# Macaca fascicularis L1CAM – L1 cell adhesion molecule [A0A2K5UR74]

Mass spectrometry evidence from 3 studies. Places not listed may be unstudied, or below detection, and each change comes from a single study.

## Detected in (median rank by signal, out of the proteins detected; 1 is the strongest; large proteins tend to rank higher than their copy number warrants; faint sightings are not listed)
- cerebral cortex [#380 of 5300 (1 study)]
- spinal cord [#1000 of 5200 (1 study)]
- cerebrospinal fluid [#420 of 640 (1 study)]

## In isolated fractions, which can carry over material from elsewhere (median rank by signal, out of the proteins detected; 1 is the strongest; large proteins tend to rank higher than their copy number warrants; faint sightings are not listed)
- cerebral cortex, synaptosomes [#120 of 7900 (1 study)]